Title: Oryza sativa DHAR2 (Probable glutathione S-transferase DHAR2, chloroplastic) [Q67UK9]

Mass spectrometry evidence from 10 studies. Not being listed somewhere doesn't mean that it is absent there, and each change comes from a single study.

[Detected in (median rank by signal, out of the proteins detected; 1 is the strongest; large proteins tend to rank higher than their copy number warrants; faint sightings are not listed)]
- leaf	rank 400 of 4500 (8 studies, middle half 240 to 630)
- seed	rank 570 of 6000 (1 study)
- seedling	rank 510 of 4200 (1 study)
- leaf (Oryza sativa with Schizotetranychus oryzae)	rank 310 of 510 (1 study)
- leaf (Oryza sativa with Magnaporthe oryzae)	rank 1100 of 2300 (1 study)
- shoot (Oryza sativa with Rhizoctonia solani)	rank 1600 of 4300 (1 study)
- shoot	rank 1700 of 4300 (1 study)

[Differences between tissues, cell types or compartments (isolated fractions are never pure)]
- seed vs leaf — Oryza sativa — 1.7x higher (n=3)